Title: Os08g0430500 – G-box binding factor in Oryza sativa

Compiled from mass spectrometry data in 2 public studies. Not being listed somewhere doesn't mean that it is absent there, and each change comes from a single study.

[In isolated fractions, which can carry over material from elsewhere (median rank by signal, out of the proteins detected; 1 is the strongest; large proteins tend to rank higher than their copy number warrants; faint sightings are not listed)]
• leaf sheath, plasma membrane — rank 27 of 1900 (1 study)
• etiolated seedling, plasma membrane — rank 59 of 1500 (1 study)
• leaf, plasma membrane — rank 70 of 2000 (1 study)
• mature grain, starch granules — rank 99 of 1200 (1 study)